## Mus musculus Lrrc38, Leucine-rich repeat-containing protein 38

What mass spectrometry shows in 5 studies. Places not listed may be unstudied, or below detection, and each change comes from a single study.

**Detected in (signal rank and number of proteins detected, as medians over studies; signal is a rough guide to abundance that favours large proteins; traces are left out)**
skeletal muscle | rank 1900 of 6500 (3 studies, 1100 to 3700)
soleus muscle | rank 2300 of 5000 (2 studies, 1400 to 3200)

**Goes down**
brain of C57BL/6J mice | 4 weeks vs 1 week of age | 1.7× (n=9)